== BP0697 Lipopolysaccharide export system ATP-binding protein LptB, Bordetella pertussis ==

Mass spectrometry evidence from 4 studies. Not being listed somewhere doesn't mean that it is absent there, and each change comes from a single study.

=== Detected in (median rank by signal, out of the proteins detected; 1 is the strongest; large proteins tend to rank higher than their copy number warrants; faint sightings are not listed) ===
- cultured cells	#590 of 1500 (4 studies, 480 to 690)

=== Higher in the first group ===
- Bordetella pertussis Tohama I cultured in Steiner-Scholte medium; hfq deletion vs wild type, both in iron-replete medium: 2.3× (n=4)
- Bordetella pertussis Tohama I cultured in Steiner-Scholte medium; hfq deletion vs wild type, both in iron-depleted medium: quantified only in hfq mutant iron-depleted (n=4)

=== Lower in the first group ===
- Bordetella pertussis Tohama I cultured in Steiner-Scholte medium; iron-depleted vs iron-replete medium, wild type: quantified only in WT iron-replete (n=4)